Trappc5 Trafficking protein particle complex subunit 5 in Mus musculus [Q9CQA1]

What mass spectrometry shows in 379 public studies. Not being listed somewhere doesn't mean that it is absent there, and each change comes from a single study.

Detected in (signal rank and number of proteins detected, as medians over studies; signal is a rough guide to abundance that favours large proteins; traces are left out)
- peritoneal macrophages: rank 1400 of 6800 (1 study)
- primary neurons: rank 1600 of 9200 (1 study)
- hippocampal neurons: rank 1500 of 7300 (2 studies, 1400 to 1500)
- alveolar macrophages: rank 1100 of 4000 (1 study)
- superior mesenteric artery: rank 920 of 2400 (1 study)
- MII oocytes: rank 1400 of 5200 (2 studies, 1300 to 1500)
- cultured microglia: rank 1600 of 7000 (1 study)
- splenic red pulp macrophages: rank 1600 of 6400 (1 study)
- visceral adipose tissue: rank 1900 of 8700 (1 study)
- germinal vesicle oocytes: rank 1300 of 3800 (2 studies, 940 to 1600)
- midbrain: rank 1500 of 5100 (1 study)
- late 1-cell embryo: rank 1500 of 5200 (2 studies, 1300 to 1800)
- spinal cord macrophages: rank 2000 of 8400 (1 study)
- nucleus accumbens: rank 1600 of 5400 (1 study)
- late 2-cell embryo: rank 1600 of 5200 (2 studies, 1400 to 1800)
- oocytes: rank 1400 of 3600 (4 studies, 1200 to 2100)
- bone marrow-derived macrophages: rank 1900 of 6300 (5 studies, 1700 to 4400)
- subcutaneous adipose tissue: rank 1900 of 6200 (2 studies)
- pancreatic cancer cells: rank 2100 of 7100 (1 study)
- striatum: rank 2000 of 6500 (5 studies, 1400 to 4500)
- 1-cell embryo: rank 980 of 1500 (1 study)
- cerebellum: rank 2100 of 6600 (5 studies, 1400 to 3500)
- adipose tissue: rank 2100 of 6500 (1 study)
- C2C12 cells: rank 2100 of 6100 (2 studies, 1700 to 2400)
- 2-cell embryo: rank 1000 of 1500 (1 study)
- thymus: rank 2400 of 7900 (2 studies, 2300 to 2400)
- forebrain excitatory neurons: rank 1800 of 4700 (1 study)
- C2C12 myotubes: rank 1700 of 3700 (2 studies, 1200 to 2100)
- small cell lung cancer cells: rank 2100 of 5700 (1 study)
- gonadal white adipocytes: rank 2400 of 7600 (1 study)
- embryonic cerebral cortex: rank 2300 of 6200 (2 studies, 1900 to 2600)
- spinal cord: rank 2200 of 5400 (2 studies, 2100 to 2200)
- immortalized macrophages: rank 2100 of 4900 (1 study)
- activated B cells: rank 2600 of 7800 (2 studies, 2400 to 2800)
- spinal cord stem cell cultures: rank 2600 of 7700 (1 study)
- lung: rank 2400 of 6600 (11 studies, middle half 2000 to 3000)
- lens fiber cells: rank 1400 of 2300 (1 study)
- retina: rank 2200 of 5400 (6 studies, 1700 to 3100)
- pluripotent stem cells: rank 2600 of 7000 (1 study)
- brown adipose tissue: rank 2200 of 5300 (6 studies, 2100 to 3000)
- neuroblastoma tumor: rank 2800 of 8200 (2 studies, 2500 to 3100)
- skeletal muscle: rank 2500 of 6500 (3 studies, 1800 to 3700)
- γδT17 cells: rank 2400 of 6100 (1 study)
- brain: rank 2400 of 5900 (27 studies, middle half 1900 to 3100)
- distal colon: rank 2400 of 6000 (1 study)
- thoracic aorta: rank 2800 of 7900 (1 study)
- paw skin: rank 2600 of 6900 (2 studies, 2400 to 2800)
- left atrium: rank 2300 of 5300 (2 studies, 1500 to 3000)
- gonadal adipose tissue: rank 2500 of 6400 (1 study)
- kidney: rank 2500 of 6000 (13 studies, middle half 2200 to 3200)
- sciatic nerve: rank 2700 of 7000 (3 studies, 2500 to 2900)
- testis: rank 2700 of 7200 (5 studies, 1700 to 3100)
- ileum: rank 2500 of 6100 (1 study)
- right atrium: rank 2400 of 5500 (2 studies, 1600 to 3200)
- spleen B cells: rank 2500 of 5900 (2 studies, 2100 to 2900)
- colon: rank 2800 of 7500 (5 studies, 1400 to 3600)
- proximal colon: rank 2500 of 5900 (1 study)
- brain endothelial cells: rank 2400 of 5500 (3 studies, 1300 to 3100)
- spleen: rank 2900 of 7800 (8 studies, middle half 2700 to 3200)
- induced regulatory T cells: rank 2000 of 3800 (1 study)
- Hepa 1-6 cells: rank 2600 of 6100 (2 studies, 2200 to 3000)
- activated CD4+ T cells: rank 2300 of 4600 (2 studies, 2200 to 2300)
- cerebral cortex: rank 2700 of 6500 (10 studies, middle half 2600 to 3200)
- embryo: rank 2500 of 5400 (2 studies, 1600 to 3300)
- macrophages: rank 2500 of 5500 (2 studies, 2300 to 2700)
- liver sinusoidal endothelial cells: rank 2700 of 6500 (1 study)
- subcutaneous white adipose tissue: rank 2600 of 6100 (3 studies, 2600 to 2700)
- reticulocytes: rank 1700 of 2500 (1 study)
- microglia: rank 2700 of 6300 (7 studies, 1400 to 4900)
- hippocampus: rank 2400 of 4900 (26 studies, middle half 1900 to 2800)
- pancreatic cancer organoids: rank 2400 of 5100 (1 study)
- naive CD4+ T cells: rank 2100 of 3800 (1 study)
- bone marrow: rank 3000 of 7600 (2 studies, 2900 to 3000)
- NIH-3T3 cells: rank 2800 of 6800 (3 studies, 2400 to 3800)
- tenocytes: rank 2700 of 6200 (1 study)
- blood myeloid cells: rank 2600 of 6000 (1 study)
- cortex: rank 2500 of 5400 (2 studies, 2400 to 2600)
- BV-2 cells: rank 2900 of 7100 (2 studies, 2800 to 3000)
- blood basophils: rank 2100 of 3700 (1 study)
- hypothalamus: rank 2800 of 6300 (3 studies, 2600 to 3900)
- thalamus: rank 3300 of 8800 (1 study)
- corpus callosum: rank 2500 of 5100 (2 studies)
- mIMCD3 cells: rank 2600 of 5400 (1 study)
- astrocytes: rank 2900 of 6800 (2 studies, 1900 to 4000)
- right ventricle: rank 2500 of 4900 (2 studies, 1900 to 3100)
- cardiomyocytes: rank 2700 of 5800 (2 studies, 2500 to 2900)
- Hoxb8-derived macrophages: rank 2600 of 5100 (2 studies, 2300 to 2900)
- pancreas: rank 3100 of 7400 (2 studies, 3100 to 3200)
- full-grown oocytes: rank 2100 of 3400 (1 study)
- GT1-7 cells: rank 2200 of 3700 (1 study)
- epididymal white adipose tissue: rank 2700 of 5500 (4 studies, 2300 to 4300)
- pancreatic islets: rank 3300 of 8400 (3 studies, 2900 to 5400)
- T cells: rank 2800 of 5700 (2 studies, 2000 to 3500)
- stomach: rank 3200 of 7700 (3 studies, 3100 to 3200)
- bone marrow neutrophils: rank 2300 of 4000 (3 studies, 2000 to 3000)
- glomerulus: rank 2700 of 5300 (2 studies, 2400 to 2900)
- heart: rank 2600 of 4800 (11 studies, middle half 2300 to 3200)
- MH22a cells: rank 2900 of 6300 (1 study)
- intestine: rank 3300 of 7800 (2 studies, 2600 to 4000)
- kidney tubules: rank 2900 of 6100 (2 studies, 2900 to 3000)
- peripheral nerve: rank 2000 of 2900 (1 study)
- CD4+ T cells: rank 3100 of 7100 (5 studies, 2500 to 4700)
- J774A.1 cells: rank 2900 of 5900 (1 study)
- MEF cells: rank 2700 of 5100 (1 study)
- colon (Mus musculus with Citrobacter rodentium): rank 2600 of 4700 (1 study)
- fibroblasts: rank 3400 of 7900 (1 study)
- cortico-hippocampal neurons: rank 2300 of 3800 (1 study)
- NSC-34 cells: rank 3000 of 6300 (1 study)
- cortical cultures (Mus musculus with Human alphaherpesvirus 1): rank 2400 of 4100 (1 study)
- embryonic fibroblasts: rank 3100 of 6700 (11 studies, middle half 2400 to 3500)
- cultured hippocampal neurons: rank 2500 of 4400 (1 study)
- cortical cultures: rank 2500 of 4200 (1 study)
- dentate gyrus granule cell layer: rank 2300 of 3700 (1 study)
- immortalized bone marrow-derived macrophages: rank 2800 of 5400 (2 studies, 2300 to 3300)
- soleus muscle: rank 2800 of 5100 (2 studies, 2400 to 3200)
- round spermatids: rank 3100 of 6100 (2 studies, 2900 to 3200)
- hepatocytes: rank 3500 of 7700 (2 studies, 3200 to 3800)
- peritoneal exudate cells: rank 2700 of 4700 (1 study)
- lung tumor: rank 2800 of 5000 (2 studies, 2700 to 2900)
- heart left ventricle: rank 2700 of 4700 (2 studies, 2600 to 2900)
- T-cell blasts: rank 2600 of 4100 (1 study)
- small intestine epithelium: rank 2600 of 4200 (2 studies, 2100 to 3100)
- gastrocnemius muscle: rank 2600 of 4100 (3 studies, 2000 to 3400)
- Hoxb8-derived neutrophils: rank 2500 of 3900 (1 study)
- pancreatic epithelial cells: rank 3000 of 5400 (1 study)
- hippocampal CA pyramidal cell layer: rank 2500 of 3800 (1 study)
- spinal cord neural stem cells: rank 3000 of 5400 (1 study)
- nucleus pulposus: rank 2700 of 4300 (1 study)
- cytotoxic T cells: rank 3300 of 6600 (5 studies, 3200 to 3500)
- cortical neurons: rank 3000 of 5200 (6 studies, 2200 to 3600)
- N9 microglia: rank 3300 of 6300 (1 study)
- intestinal organoids: rank 3000 of 5300 (2 studies, 3000 to 3100)
- liver endothelial cells: rank 2600 of 4100 (1 study)
- hematopoietic progenitor cells: rank 3400 of 6600 (1 study)
- primary myoblasts: rank 3200 of 6000 (1 study)
- large intestine: rank 3600 of 7300 (1 study)
- liver: rank 3200 of 5900 (40 studies, middle half 2700 to 3600)
- somites: rank 3600 of 7500 (1 study)
- MIN6 cells: rank 3800 of 8300 (1 study)
- muscle stem cells: rank 3500 of 6900 (1 study)
- embryonic stem cells: rank 3200 of 5700 (11 studies, middle half 2900 to 3900)
- colon epithelium (Mus musculus with Citrobacter rodentium): rank 3400 of 6300 (1 study)
- quadriceps muscle: rank 2900 of 4700 (2 studies, 2400 to 3400)
- spermatocytes: rank 3600 of 7000 (1 study)
- anterior presomitic mesoderm: rank 3700 of 7500 (1 study)
- peritoneal mast cells: rank 2900 of 4700 (1 study)
- glomeruli: rank 4200 of 9700 (1 study)
- embryo head: rank 3700 of 7400 (1 study)
- dorsal root ganglion: rank 4100 of 8800 (2 studies, 3200 to 4900)
- left ventricle: rank 3000 of 4900 (3 studies, 1900 to 3300)
- cortical astrocytes: rank 3500 of 6500 (1 study)
- CD8+ T cells: rank 3700 of 6900 (8 studies, middle half 2900 to 3900)
- B16 cells: rank 3300 of 5600 (1 study)
- CLU177 cells: rank 2800 of 4100 (1 study)
- ovary: rank 3700 of 6900 (2 studies, 2800 to 4500)
- intestinal epithelial cells: rank 3800 of 7300 (1 study)
- Pfa1 cells: rank 2800 of 4100 (1 study)
- gastruloids: rank 3300 of 5500 (1 study)
- Neuro-2a cells: rank 3800 of 7200 (2 studies, 3200 to 4400)
- bEnd.3 cells: rank 3300 of 5300 (2 studies, 3100 to 3500)
- gastric epithelial cells: rank 3000 of 4400 (1 study)
- RAW264.7 cells: rank 3300 of 5300 (3 studies, 3200 to 3400)
- posterior presomitic mesoderm: rank 3900 of 7400 (1 study)
- Th17 cells: rank 3500 of 6000 (1 study)
- hippocampal graft (Homo sapiens with Mus musculus): rank 4000 of 7600 (1 study)
- AML cells: rank 3400 of 5600 (1 study)
- B cells: rank 3800 of 6800 (2 studies, 2700 to 4900)
- liver-recruited macrophages: rank 3200 of 4600 (1 study)
- prefrontal cortex: rank 3500 of 5600 (4 studies, 1700 to 4400)
- cortical neurons (Mus musculus with West Nile virus): rank 3300 of 4800 (1 study)
- MutuDC cells: rank 3800 of 6400 (1 study)
- Th2 cells: rank 4000 of 7200 (1 study)
- preosteoclasts: rank 3600 of 5600 (1 study)
- forebrain: rank 4200 of 7600 (1 study)
- head: rank 3700 of 5800 (1 study)
- bone marrow inflammatory monocytes: rank 4000 of 6700 (1 study)
- BMA3.1A7 cells: rank 3700 of 5500 (1 study)
- mini-oocytes: rank 3800 of 6000 (1 study)
- iKras PDAC cells: rank 3500 of 5100 (1 study)
- mast cells: rank 4000 of 6600 (1 study)
- B16-F10 cells: rank 4300 of 7400 (1 study)
- skin fibroblasts: rank 3700 of 5400 (1 study)
- lung fibroblasts: rank 4400 of 7100 (1 study)
- spermatogonia: rank 4500 of 7300 (1 study)
- blood progenitor cells: rank 4800 of 8300 (1 study)
- diaphragm: rank 4200 of 6100 (1 study)
- femur: rank 4300 of 6200 (1 study)
- cardiac outflow tract: rank 4300 of 6200 (1 study)
- IMG microglial cells: rank 4900 of 7700 (2 studies, 4200 to 5500)
- lymph node T cells: rank 4700 of 7000 (1 study)
- mammary xenograft tumor (Homo sapiens with Mus musculus): rank 5200 of 8300 (1 study)
- colon epithelial cells: rank 5200 of 7700 (1 study)
- kidney glomerulus: rank 5700 of 8800 (1 study)

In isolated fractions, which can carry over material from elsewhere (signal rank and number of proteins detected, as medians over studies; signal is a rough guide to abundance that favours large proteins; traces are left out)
- stem cells, chromatin: rank 1200 of 4300 (1 study)
- C2C12 cells, cytoplasm: rank 1600 of 6900 (1 study)
- bone marrow, cytoplasm: rank 1800 of 7300 (1 study)
- hippocampus, cytosol: rank 1900 of 7800 (1 study)
- cerebral cortex, cytosol: rank 2000 of 8200 (1 study)

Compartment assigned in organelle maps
- cytoplasm (UniProt gives Golgi and endoplasmic reticulum): liver

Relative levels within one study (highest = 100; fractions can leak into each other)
- late 1-cell embryo 100, MII oocytes 99, morula 99, late 2-cell embryo 92, down to blastocyst 48
- cultured microglia 100, microglia 37, BV-2 cells 33
- gonadal adipose tissue 100, brain 98, spleen 95, subcutaneous white adipose tissue 95, down to kidney 50
- fractions of neural stem cells: cytosol 100, whole 62, nucleus 26

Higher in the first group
- sorted CD45-intermediate B220-intermediate IgM-negative pro- and pre-B cell precursors from bone marrow of mice; leukemia with heterozygous mutant IL7R vs control pro/pre-B cells: 1.9-fold (n=3)
- neutrophils differentiated from mouse Hoxb8 cells for 4 days vs mouse Hoxb8 cell-derived progenitors, before differentiation; day 4 neutrophils vs day 0 progenitors, control cells: 1.8-fold (n=3)
- kidney of adult male C57BL/6 mice; sepsis-associated acute kidney injury vs sepsis without kidney injury, both 24 h after LPS: 1.7-fold (n=6)
- cytoplasmic fraction of livers from 3-month-old C57BL/6 mice; hepatocyte-specific Atg7 knockout vs control: 1.5-fold

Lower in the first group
- adipocyte-derived extracellular vesicles from epididymal white adipose tissue of male C57BL/6J mice, isolated by ultracentrifugation; obese vs lean mice, ultracentrifugation-isolated AdEVs: 2.4-fold (n=4)
- RAW264.7-Dox-Cas9 mouse macrophage cells with Cas9 induced by doxycycline; LPS vs untreated, in ROSA control knockout cells: 2-fold (n=3)
- superior mesenteric artery of 14-week-old mice; smooth muscle-specific LRP1 knockout vs wild type: quantified only in wild type (n=4)

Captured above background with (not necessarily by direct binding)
- chromatin immunoprecipitates from formaldehyde-crosslinked kidney of C57BL/6N mice; HNF1B pull-down vs IgG control: quantified only in HNF1B (n=4)

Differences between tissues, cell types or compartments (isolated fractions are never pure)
- Mus musculus; brain capillary fraction vs whole brain lysate: 1.6-fold lower (n=4)
- Mus musculus; isolated brain endothelial cells vs full brain tissue: 2.1-fold lower (n=4)
- Mus musculus; dorsal spinal cord vs dorsal root ganglia: 1.8-fold higher (n=6)
- Mus musculus; kidney vs brain: 1.3-fold lower (n=2)
- Mus musculus; liver vs brain: 1.6-fold lower (n=2)
- mouse neural stem cells; nucleus vs whole cell input: 2.4-fold lower (n=4)
- mouse neural stem cells; nucleus vs cytosol: 3.9-fold lower (n=4)
- Mus musculus; pDC vs cDC1: 1.7-fold higher (n=4)
- Mus musculus T-cell blasts; exosomes vs parental cell lysate: 2.4-fold higher (n=3)